## PA 16:0_16:0

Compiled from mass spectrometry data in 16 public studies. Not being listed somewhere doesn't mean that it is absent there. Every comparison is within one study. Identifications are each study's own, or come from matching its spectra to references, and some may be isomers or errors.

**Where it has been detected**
- liver (Mus musculus)	3 studies
- blood plasma (Homo sapiens)	1 study
- tongue (Homo sapiens)	1 study
- cerebrospinal fluid (Homo sapiens)	1 study
- A375 cells (Homo sapiens)	1 study
- amniotic fluid (Homo sapiens)	1 study
- hippocampus (Homo sapiens)	1 study
- colorectal cancer cells (Homo sapiens)	1 study
- MIA PaCa-2 cells (Homo sapiens)	1 study
- blood (Homo sapiens)	1 study
- RCC4 cells (Homo sapiens)	1 study
- lung airways (Mus musculus)	1 study
- cerebrum (Mus musculus)	1 study
- spinal cord (Mus musculus)	1 study
- blood plasma (Rattus norvegicus)	1 study

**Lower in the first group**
- human A375 melanoma cells | vemurafenib-resistant vs parental | 6.7-fold (n=4)
- cerebrum of adult CST fl/fl mice | sulfatide deficiency vs control | 1.5-fold (n=6)